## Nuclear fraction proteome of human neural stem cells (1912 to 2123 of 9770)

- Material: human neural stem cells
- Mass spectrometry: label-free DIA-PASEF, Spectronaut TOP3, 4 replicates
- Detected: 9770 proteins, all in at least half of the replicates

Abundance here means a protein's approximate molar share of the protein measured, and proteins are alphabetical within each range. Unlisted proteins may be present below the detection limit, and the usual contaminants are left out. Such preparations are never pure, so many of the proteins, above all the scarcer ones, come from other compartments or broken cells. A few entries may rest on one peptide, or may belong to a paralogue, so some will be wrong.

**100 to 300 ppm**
- ADSS2, Adenylosuccinate synthetase isozyme 2 [P30520]  known location: cytoplasm and mitochondrion
- CDK11B, Cyclin-dependent kinase 11B [P21127]  known location: cytoplasm and nucleus
- CERS2, Ceramide synthase 2 [Q96G23]  known location: endoplasmic reticulum
- DDX10, Probable ATP-dependent RNA helicase DDX10 [Q13206]  known location: cytoplasm and nucleus
- EIF3L, Eukaryotic translation initiation factor 3 subunit L [Q9Y262]  known location: cytoplasm
- ELOVL5, Very long chain fatty acid elongase 5 [Q9NYP7]  known location: endoplasmic reticulum and cell projection
- LTA4H, Leukotriene A-4 hydrolase [P09960]  known location: cytoplasm
- MCM4, DNA replication licensing factor MCM4 [P33991]  known location: nucleus and chromosome
- MIEN1, Migration and invasion enhancer 1 [Q9BRT3]  known location: cytoplasm and cytosol
- OXSR1, Serine/threonine-protein kinase OSR1 [O95747]  known location: cytoplasm
- PIGK, GPI-anchor transamidase [Q92643]  known location: endoplasmic reticulum
- POLR2H, DNA-directed RNA polymerases I, II, and III subunit RPABC3 [P52434]  known location: nucleus and nucleolus
- PSMD2, 26S proteasome non-ATPase regulatory subunit 2 [Q13200]
- RBM28, RNA-binding protein 28 [Q9NW13]  known location: nucleus and nucleolus
- RFT1, Man(5)GlcNAc(2)-PP-dolichol translocation protein RFT1 [Q96AA3]  known location: endoplasmic reticulum
- STXBP3, Syntaxin-binding protein 3 [O00186]  known location: cytoplasm and cytosol
- SUPT5H, Transcription elongation factor SPT5 [O00267]  known location: nucleus
- TALDO1, Transaldolase [P37837]  known location: nucleus and cytoplasm
- ZNF644, Zinc finger protein 644 [Q9H582]  known location: nucleus

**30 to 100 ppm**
- ABCD3, ATP-binding cassette sub-family D member 3 [P28288]  known location: peroxisome
- ACO2, Aconitate hydratase, mitochondrial [Q99798]  known location: mitochondrion
- ADGRL2, Adhesion G protein-coupled receptor L2 [O95490]  known location: postsynaptic cell membrane
- AIMP1, Aminoacyl tRNA synthase complex-interacting multifunctional protein 1 [Q12904]  known location: nucleus and cytoplasm
- AK2, Adenylate kinase 2, mitochondrial [P54819]  known location: mitochondrion
- AKR1A1, Aldo-keto reductase family 1 member A1 [P14550]  known location: cytoplasm and cytosol
- ALDH9A1, 4-trimethylaminobutyraldehyde dehydrogenase [P49189]  known location: cytoplasm and cytosol
- ANAPC4, Anaphase-promoting complex subunit 4 [Q9UJX5]  known location: nucleus
- AP4B1, AP-4 complex subunit beta-1 [Q9Y6B7]  known location: Golgi
- APRT, Adenine phosphoribosyltransferase [P07741]  known location: cytoplasm
- ARF5, ADP-ribosylation factor 5 [P84085]  known location: Golgi and cytoplasm
- ARHGDIA, Rho GDP-dissociation inhibitor 1 [P52565]  known location: cytoplasm
- ARL3, ADP-ribosylation factor-like protein 3 [P36405]  known location: Golgi and cytoplasm
- ATAT1, Alpha-tubulin N-acetyltransferase 1 [Q5SQI0]  known location: cytoplasm and membrane
- ATN1, Atrophin-1 [P54259]  known location: nucleus and cytoplasm
- ATP11B, Phospholipid-transporting ATPase IF [Q9Y2G3]  known location: recycling endosome membrane and early endosome
- BANP, Protein BANP [Q8N9N5]  known location: nucleus and cytoplasm
- BAZ2A, Bromodomain adjacent to zinc finger domain protein 2A [Q9UIF9]  known location: nucleus and nucleolus
- BCAM, Basal cell adhesion molecule [P50895]  known location: cell membrane
- BCAT1, Branched-chain-amino-acid aminotransferase, cytosolic [P54687]  known location: cytoplasm
- C11orf98, Uncharacterized protein C11orf98 [E9PRG8]
- C2orf49, Ashwin [Q9BVC5]  known location: nucleus
- CAMK2D, Calcium/calmodulin-dependent protein kinase type II subunit delta [Q13557]  known location: cell membrane and sarcolemma
- CCNA2, Cyclin-A2 [P20248]  known location: nucleus and cytoplasm
- CD151, CD151 antigen [P48509]  known location: cell membrane
- CDC40, Pre-mRNA-processing factor 17 [O60508]  known location: nucleus
- CDCA5, Sororin [Q96FF9]  known location: nucleus and chromosome
- CDK9, Cyclin-dependent kinase 9 [P50750]  known location: nucleus and cytoplasm
- CELF2, CUGBP Elav-like family member 2 [O95319]  known location: nucleus and cytoplasm
- CELSR2, Cadherin EGF LAG seven-pass G-type receptor 2 [Q9HCU4]  known location: cell membrane
- CGGBP1, CGG triplet repeat-binding protein 1 [Q9UFW8]  known location: nucleus
- CLDN6, Claudin-6 [P56747]  known location: cell junction and tight junction
- CNDP2, Cytosolic non-specific dipeptidase [Q96KP4]  known location: cytoplasm
- CUL4B, Cullin-4B [Q13620]  known location: cytoplasm and nucleus
- CUL9, Cullin-9 [Q8IWT3]  known location: cytoplasm
- CUTA, Protein CutA [O60888]
- DBNL, Drebrin-like protein [Q9UJU6]  known location: cytoplasm and cytoskeleton
- DCAF7, DDB1- and CUL4-associated factor 7 [P61962]  known location: cytoplasm and nucleus
- DDX39A, ATP-dependent RNA helicase DDX39A [O00148]  known location: nucleus and cytoplasm
- DHX38, Pre-mRNA-splicing factor ATP-dependent RNA helicase PRP16 [Q92620]  known location: nucleus
- DLG3, Disks large homolog 3 [Q92796]
- DNAJC11, DnaJ homolog subfamily C member 11 [Q9NVH1]  known location: mitochondrion
- DNAJC2, DnaJ homolog subfamily C member 2 [Q99543]  known location: nucleus and cytoplasm
- DSP, Desmoplakin [P15924]  known location: cell junction and desmosome
- ECI1, Enoyl-CoA delta isomerase 1, mitochondrial [P42126]  known location: mitochondrion
- EED, Polycomb protein EED [O75530]  known location: nucleus and chromosome
- EEF1E1, Eukaryotic translation elongation factor 1 epsilon-1 [O43324]  known location: cytoplasm and cytosol
- EIF1AY, Eukaryotic translation initiation factor 1A, Y-chromosomal [O14602]  known location: cytoplasm
- EIF3D, Eukaryotic translation initiation factor 3 subunit D [O15371]  known location: cytoplasm
- EIF3K, Eukaryotic translation initiation factor 3 subunit K [Q9UBQ5]  known location: nucleus and cytoplasm
- EMC2, ER membrane protein complex subunit 2 [Q15006]  known location: endoplasmic reticulum
- EPHA2, Ephrin type-A receptor 2 [P29317]  known location: cell membrane and cell projection
- ESF1, ESF1 homolog [Q9H501]  known location: nucleus and nucleolus
- FAM162A, Protein FAM162A [Q96A26]  known location: mitochondrion
- FAM193A, Protein FAM193A [P78312]
- FCF1, rRNA-processing protein FCF1 homolog [Q9Y324]  known location: nucleus and nucleolus
- FNBP4, Formin-binding protein 4 [Q8N3X1]
- FZD2, Frizzled-2 [Q14332]  known location: membrane and cell membrane
- GARS1, Glycine--tRNA ligase [P41250]  known location: cytoplasm and cell projection
- GGPS1, Geranylgeranyl pyrophosphate synthase [O95749]  known location: cytoplasm and perinuclear region
- GLE1, mRNA export factor GLE1 [Q53GS7]  known location: nucleus and cytoplasm
- GNAI1, Guanine nucleotide-binding protein G(i) subunit alpha-1 [P63096]  known location: nucleus and cytoplasm
- GPALPP1, GPALPP motifs-containing protein 1 [Q8IXQ4]
- GPKOW, G-patch domain and KOW motifs-containing protein [Q92917]  known location: nucleus
- GTF2F2, General transcription factor IIF subunit 2 [P13984]  known location: nucleus
- H1-6, Histone H1t [P22492]  known location: nucleus and chromosome
- HMBOX1, Homeobox-containing protein 1 [Q6NT76]  known location: nucleus and cytoplasm
- HMOX2, Heme oxygenase 2 [P30519]  known location: microsome membrane and endoplasmic reticulum
- HSD17B10, 3-hydroxyacyl-CoA dehydrogenase type-2 [Q99714]  known location: mitochondrion
- IMPDH2, Inosine-5'-monophosphate dehydrogenase 2 [P12268]  known location: cytoplasm and nucleus
- INTS5, Integrator complex subunit 5 [Q6P9B9]  known location: nucleus and cytoplasm
- IPO4, Importin-4 [Q8TEX9]  known location: cytoplasm and nucleus
- KANSL1, KAT8 regulatory NSL complex subunit 1 [Q7Z3B3]  known location: nucleus and chromosome
- KAT6B, Histone acetyltransferase KAT6B [Q8WYB5]  known location: nucleus
- KDM1B, Lysine-specific histone demethylase 2 [Q8NB78]  known location: nucleus and chromosome
- KDM5B, Lysine-specific demethylase 5B [Q9UGL1]  known location: nucleus
- KDSR, 3-ketodihydrosphingosine reductase [Q06136]  known location: endoplasmic reticulum
- KPNA1, Importin subunit alpha-5 [P52294]  known location: cytoplasm and nucleus
- LAMB2, Laminin subunit beta-2 [P55268]  known location: secreted and extracellular space
- LAMTOR1, Ragulator complex protein LAMTOR1 [Q6IAA8]  known location: lysosome and late endosome membrane
- LCLAT1, Lysocardiolipin acyltransferase 1 [Q6UWP7]  known location: endoplasmic reticulum
- LDLR, Low-density lipoprotein receptor [P01130]  known location: cell membrane and membrane
- LEMD2, LEM domain-containing protein 2 [Q8NC56]  known location: nucleus and cytoplasm
- LSM4, U6 snRNA-associated Sm-like protein LSm4 [Q9Y4Z0]  known location: nucleus
- M6PR, Cation-dependent mannose-6-phosphate receptor [P20645]  known location: lysosome
- MAD2L1, Mitotic spindle assembly checkpoint protein MAD2A [Q13257]  known location: nucleus and chromosome
- MAD2L2, Mitotic spindle assembly checkpoint protein MAD2B [Q9UI95]  known location: nucleus and cytoplasm
- MBD6, Methyl-CpG-binding domain protein 6 [Q96DN6]  known location: nucleus and chromosome
- METTL3, N(6)-adenosine-methyltransferase catalytic subunit METTL3 [Q86U44]  known location: nucleus and cytoplasm
- MRPS23, Small ribosomal subunit protein mS23 [Q9Y3D9]  known location: mitochondrion
- MT-ND2, NADH-ubiquinone oxidoreductase chain 2 [P03891]  known location: mitochondrion
- MTCH2, Mitochondrial carrier homolog 2 [Q9Y6C9]  known location: mitochondrion
- MXRA7, Matrix-remodeling-associated protein 7 [P84157]  known location: membrane
- MYADM, Myeloid-associated differentiation marker [Q96S97]  known location: membrane
- NANP, N-acylneuraminate-9-phosphatase [Q8TBE9]
- NCAPG, Condensin complex subunit 3 [Q9BPX3]  known location: nucleus and cytoplasm
- NDUFB10, NADH dehydrogenase [ubiquinone] 1 beta subcomplex subunit 10 [O96000]  known location: mitochondrion
- NDUFB3, NADH dehydrogenase [ubiquinone] 1 beta subcomplex subunit 3 [O43676]  known location: mitochondrion
- NEDD8, Ubiquitin-like protein NEDD8 [Q15843]  known location: nucleus
- NELFA, Negative elongation factor A [Q9H3P2]  known location: nucleus
- NIP7, 60S ribosome subunit biogenesis protein NIP7 homolog [Q9Y221]  known location: nucleus and nucleolus
- NPLOC4, Nuclear protein localization protein 4 homolog [Q8TAT6]  known location: cytoplasm and cytosol
- NR2C2, Nuclear receptor subfamily 2 group C member 2 [P49116]  known location: nucleus
- NR2F2, COUP transcription factor 2 [P24468]  known location: nucleus
- NR6A1, Nuclear receptor subfamily 6 group A member 1 [Q15406]  known location: nucleus
- NSMCE2, E3 SUMO-protein ligase NSE2 [Q96MF7]  known location: nucleus and chromosome
- NUDT16L1, Tudor-interacting repair regulator protein [Q9BRJ7]  known location: nucleus
- NUTF2, Nuclear transport factor 2 [P61970]  known location: cytoplasm and cytosol
- NXN, Nucleoredoxin [Q6DKJ4]  known location: cytoplasm and cytosol
- PATZ1, POZ-, AT hook-, and zinc finger-containing protein 1 [Q9HBE1]  known location: nucleus
- PAXIP1, PAX-interacting protein 1 [Q6ZW49]  known location: nucleus and chromosome
- PCF11, Pre-mRNA cleavage complex 2 protein Pcf11 [O94913]  known location: nucleus
- PCGF6, Polycomb group RING finger protein 6 [Q9BYE7]  known location: nucleus
- PDE6B, Rod cGMP-specific 3',5'-cyclic phosphodiesterase subunit beta [P35913]  known location: membrane and cell projection
- PKN2, Serine/threonine-protein kinase N2 [Q16513]  known location: cytoplasm and nucleus
- PLK1, Serine/threonine-protein kinase PLK1 [P53350]  known location: nucleus and chromosome
- POLE3, DNA polymerase epsilon subunit 3 [Q9NRF9]  known location: nucleus
- POLR1B, DNA-directed RNA polymerase I subunit RPA2 [Q9H9Y6]  known location: nucleus and nucleolus
- POLR2E, DNA-directed RNA polymerases I, II, and III subunit RPABC1 [P19388]  known location: nucleus and nucleolus
- PPA2, Inorganic pyrophosphatase 2, mitochondrial [Q9H2U2]  known location: mitochondrion
- PPP2R5E, Serine/threonine-protein phosphatase 2A 56 kDa regulatory subunit epsilon isoform [Q16537]  known location: cytoplasm
- PRCC, Proline-rich protein PRCC [Q92733]  known location: nucleus
- PSMC1, 26S proteasome regulatory subunit 4 [P62191]  known location: cytoplasm and nucleus
- PSMC2, 26S proteasome regulatory subunit 7 [P35998]  known location: cytoplasm
- PSMD4, 26S proteasome non-ATPase regulatory subunit 4 [P55036]
- PSMD7, 26S proteasome non-ATPase regulatory subunit 7 [P51665]
- PTPRA, Receptor-type tyrosine-protein phosphatase alpha [P18433]  known location: cell membrane and cell junction
- PTPRN2, Receptor-type tyrosine-protein phosphatase N2 [Q92932]  known location: cytoplasmic vesicle and secretory vesicle membrane
- PWWP3A, PWWP domain-containing DNA repair factor 3A [Q2TAK8]  known location: nucleus
- RAB24, Ras-related protein Rab-24 [Q969Q5]  known location: cytoplasm and cytosol
- RAB6B, Ras-related protein Rab-6B [Q9NRW1]  known location: Golgi and endoplasmic reticulum
- RANBP17, Ran-binding protein 17 [Q9H2T7]  known location: cytoplasm and nucleus
- RBMX2, RNA-binding motif protein, X-linked 2 [Q9Y388]  known location: nucleus
- RERE, Arginine-glutamic acid dipeptide repeats protein [Q9P2R6]  known location: nucleus
- RFX2, DNA-binding protein RFX2 [P48378]  known location: nucleus and cytoplasm
- RHOG, Rho-related GTP-binding protein RhoG [P84095]  known location: cell membrane
- RING1, E3 ubiquitin-protein ligase RING1 [Q06587]  known location: nucleus
- RNH1, Ribonuclease inhibitor [P13489]  known location: cytoplasm and nucleus
- RPL36A, Large ribosomal subunit protein eL42 [P83881]  known location: cytoplasm
- RPS27L, Ribosomal protein eS27-like [Q71UM5]
- RPS29, Small ribosomal subunit protein uS14 [P62273]  known location: cytoplasm and cytosol
- RRM1, Ribonucleoside-diphosphate reductase large subunit [P23921]  known location: cytoplasm
- RXRB, Retinoic acid receptor RXR-beta [P28702]  known location: nucleus and cytoplasm
- SAE1, SUMO-activating enzyme subunit 1 [Q9UBE0]  known location: nucleus
- SAMM50, Sorting and assembly machinery component 50 homolog [Q9Y512]  known location: mitochondrion and cytoplasm
- SARS1, Serine--tRNA ligase, cytoplasmic [P49591]  known location: cytoplasm and nucleus
- SELENOI, Ethanolaminephosphotransferase 1 [Q9C0D9]  known location: endoplasmic reticulum
- SH3BP4, SH3 domain-binding protein 4 [Q9P0V3]  known location: membrane and clathrin-coated pit
- SINHCAF, SIN3-HDAC complex-associated factor [Q9NP50]  known location: nucleus
- SLU7, Pre-mRNA-splicing factor SLU7 [O95391]  known location: nucleus and cytoplasm
- SMAP, Small acidic protein [O00193]
- SOX5, Transcription factor SOX-5 [P35711]  known location: nucleus
- SPOUT1, 28S rRNA (uridine-N(3))-methyltransferase [Q5T280]  known location: cytoplasm and cytoskeleton
- SSR1, Translocon-associated protein subunit alpha [P43307]  known location: endoplasmic reticulum
- SYNJ2BP, Synaptojanin-2-binding protein [P57105]  known location: mitochondrion
- TAF4, Transcription initiation factor TFIID subunit 4 [O00268]  known location: nucleus
- TAF7, Transcription initiation factor TFIID subunit 7 [Q15545]  known location: nucleus
- TAGLN2, Transgelin-2 [P37802]
- TCHP, Trichoplein keratin filament-binding protein [Q9BT92]  known location: cytoplasm and cytoskeleton
- TFIP11, Tuftelin-interacting protein 11 [Q9UBB9]  known location: cytoplasm and nucleus
- TLN2, Talin-2 [Q9Y4G6]  known location: cytoplasm and cell junction
- TMBIM6, Bax inhibitor 1 [P55061]  known location: endoplasmic reticulum
- TMED7, Transmembrane emp24 domain-containing protein 7 [Q9Y3B3]  known location: endoplasmic reticulum and Golgi
- TMEM205, Transmembrane protein 205 [Q6UW68]  known location: membrane
- TMEM209, Transmembrane protein 209 [Q96SK2]  known location: membrane and nucleus
- TMEM30A, Cell cycle control protein 50A [Q9NV96]  known location: membrane and cell membrane
- TMEM35A, Novel acetylcholine receptor chaperone [Q53FP2]  known location: peroxisome and cytoplasmic vesicle
- TMEM64, Transmembrane protein 64 [Q6YI46]  known location: membrane and endoplasmic reticulum
- TNFRSF10B, Tumor necrosis factor receptor superfamily member 10B [O14763]  known location: membrane
- TOMM70, Mitochondrial import receptor subunit TOM70 [O94826]  known location: mitochondrion
- TPM2, Tropomyosin beta chain [P07951]  known location: cytoplasm and cytoskeleton
- TRIOBP, TRIO and F-actin-binding protein [Q9H2D6]  known location: nucleus and cytoplasm
- TRMT112, Multifunctional methyltransferase subunit TRM112-like protein [Q9UI30]  known location: nucleus and nucleoplasm
- TSFM, Elongation factor Ts, mitochondrial [P43897]  known location: mitochondrion
- TSN, Translin [Q15631]  known location: cytoplasm and nucleus
- UBE2D3, Ubiquitin-conjugating enzyme E2 D3 [P61077]  known location: cell membrane and endosome membrane
- UBXN1, UBX domain-containing protein 1 [Q04323]  known location: cytoplasm
- UPF1, Regulator of nonsense transcripts 1 [Q92900]  known location: cytoplasm and p-body
- VMA21, Vacuolar ATPase assembly integral membrane protein VMA21 [Q3ZAQ7]  known location: endoplasmic reticulum and cytoplasmic vesicle
- VPS35, Vacuolar protein sorting-associated protein 35 [Q96QK1]  known location: cytoplasm and membrane
- VTA1, Vacuolar protein sorting-associated protein VTA1 homolog [Q9NP79]  known location: cytoplasm and endosome membrane
- WWP2, NEDD4-like E3 ubiquitin-protein ligase WWP2 [O00308]  known location: nucleus
- YEATS2, YEATS domain-containing protein 2 [Q9ULM3]  known location: nucleus
- YIF1B, Protein YIF1B [Q5BJH7]  known location: endoplasmic reticulum and Golgi
- YTHDF2, YTH domain-containing family protein 2 [Q9Y5A9]  known location: cytoplasm and cytosol
- ZBTB9, Zinc finger and BTB domain-containing protein 9 [Q96C00]  known location: nucleus
- ZCCHC8, Zinc finger CCHC domain-containing protein 8 [Q6NZY4]  known location: nucleus and nucleoplasm
- ZEB2, Zinc finger E-box-binding homeobox 2 [O60315]  known location: nucleus and chromosome
- ZNF20, Zinc finger protein 20 [P17024]  known location: nucleus
- ZNF280C, Zinc finger protein 280C [Q8ND82]  known location: nucleus
- ZNF346, Zinc finger protein 346 [Q9UL40]  known location: nucleus and nucleolus
- ZNF423, Zinc finger protein 423 [Q2M1K9]  known location: nucleus
- ZNF608, Zinc finger protein 608 [Q9ULD9]